**Caenorhabditis elegans BSD domain-containing protein (C16C2.4)**

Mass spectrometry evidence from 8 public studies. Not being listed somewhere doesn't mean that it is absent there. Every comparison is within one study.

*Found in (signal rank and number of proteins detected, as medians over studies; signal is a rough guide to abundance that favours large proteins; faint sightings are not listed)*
embryo	no. 1300 of 1900 (1 study)
whole organism	no. 2600 of 5100 (3 studies, 1900 to 3500)
whole body	no. 3000 of 4900 (2 studies, 2800 to 3100)
young adult	no. 3300 of 5400 (1 study)
whole animal	no. 3700 of 6000 (1 study)